== AW551984, Expressed sequence AW551984, Mus musculus ==

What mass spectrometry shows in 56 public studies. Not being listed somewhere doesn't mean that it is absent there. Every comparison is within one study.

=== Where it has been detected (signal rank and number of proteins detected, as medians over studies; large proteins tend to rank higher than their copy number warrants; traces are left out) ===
- mast cells — rank 240 of 6600 (1 study)
- gonadal white adipocytes — rank 1100 of 7600 (1 study)
- hypothalamus — rank 1100 of 6200 (4 studies, 580 to 1300)
- forepaw — rank 870 of 3500 (1 study)
- midbrain — rank 1600 of 5100 (1 study)
- forearm bone — rank 1900 of 6400 (1 study)
- anterior presomitic mesoderm — rank 2100 of 7500 (1 study)
- somites — rank 2100 of 7500 (1 study)
- back skin — rank 1500 of 3600 (1 study)
- calvaria — rank 1700 of 4600 (1 study)
- pelvis — rank 2200 of 6100 (1 study)
- posterior presomitic mesoderm — rank 2400 of 7400 (1 study)
- thalamus — rank 2800 of 8800 (1 study)
- femur — rank 2400 of 6200 (1 study)
- tail tendon — rank 1600 of 2300 (1 study)
- hippocampus — rank 2900 of 6700 (7 studies, 1400 to 4300)
- brain — rank 2900 of 6300 (14 studies, middle half 2300 to 3700)
- cardiomyocytes — rank 2900 of 5500 (1 study)
- striatum — rank 3200 of 6500 (2 studies, 2300 to 4100)
- heart — rank 3000 of 5500 (1 study)
- microglia — rank 3200 of 6200 (1 study)
- cortex — rank 3300 of 6700 (1 study)
- pancreatic islets — rank 3600 of 7200 (2 studies, 3600 to 3700)
- intestine — rank 4100 of 8000 (1 study)
- nucleus accumbens — rank 3400 of 5400 (1 study)
- primary neurons — rank 4700 of 9200 (1 study)
- hippocampal neurons — rank 4200 of 7300 (2 studies, 4000 to 4400)
- cerebral cortex — rank 4200 of 7000 (3 studies, 4200 to 4400)
- kidney — rank 4600 of 7400 (4 studies, 4100 to 6100)
- cortical neurons — rank 5000 of 8600 (1 study)
- neural progenitor cells — rank 4400 of 6300 (1 study)
- MIN6 cells — rank 5400 of 8300 (1 study)
- spleen — rank 5800 of 8300 (1 study)

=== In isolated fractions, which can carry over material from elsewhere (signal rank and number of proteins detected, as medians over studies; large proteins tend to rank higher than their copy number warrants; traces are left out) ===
- gonadal white adipocytes, culture medium — rank 650 of 6900 (1 study)
- mesothelial cells, cytosol — rank 870 of 4200 (1 study)
- inferior colliculus, synaptosome-enriched P2 fraction — rank 1000 of 4700 (1 study)

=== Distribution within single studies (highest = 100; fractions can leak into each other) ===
- brain 100, liver 53, kidney 40

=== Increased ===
- mouse embryonic stem cell-derived gastruloids; 120 h vs 0 h: quantified only in 120 h (n=3)
- mouse embryonic stem cell-derived gastruloids; 96 h vs 0 h: quantified only in 96 h (n=3)
- medium conditioned for 24 h by gonadal white adipose tissue adipocytes from high-fat-diet-fed mice; medium from Atg7 knockout adipocytes vs medium from wild type adipocytes, both on high-fat diet: 1.7x (n=4)
- NP-40 soluble fraction of left ventricles of 14-17 week old mice; Rbm20 P635L knock-in vs wild type: 2.5x (n=6)
- NP-40 soluble fraction of left ventricles of 14-17 week old mice; Rbm20 R636Q knock-in vs wild type: 3.4x (n=6)
- NIH 3T3 mouse fibroblasts; hydrogen peroxide-induced senescence vs untreated: 5.5x (n=4)

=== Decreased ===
- brain of C57BL/6J mice; 4 weeks vs 1 week of age: 6.4x (n=9)
- mouse embryonic fibroblasts and early iPSC colonies during reprogramming with Yamanaka factors; CYLD-deficient vs wild-type, day 3 of reprogramming: 2.3x (n=3)
- mouse MBEC4 brain microvascular endothelial cells; low arginine vs normal arginine medium, both with DMSO: 2.2x (n=3)
- mouse MBEC4 brain microvascular endothelial cells; low arginine vs normal arginine medium, both with GCN2iB: 2.4x (n=3)

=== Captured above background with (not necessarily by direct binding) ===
- streptavidin pull-downs of TurboID-biotinylated proteins from hippocampus-cortex of adult C57BL/6J mice expressing TurboID in neurons after 5 days of biotin in drinking water; BIN1 isoform 1-TurboID vs cytosolic TurboID proximity labeling: 2.8x (n=9)

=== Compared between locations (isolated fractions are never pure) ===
- Mus musculus; brain capillary fraction vs whole brain lysate: 4.6x lower (n=4)
- Mus musculus; kidney vs brain: 2.5x lower (n=2)
- Mus musculus; liver vs brain: 1.9x lower (n=2)
- Mus musculus; somites vs anterior PSM at timepoint 1: 1.6x lower (n=4)
- Mus musculus; somites vs anterior PSM at timepoint 2: 1.6x lower (n=4)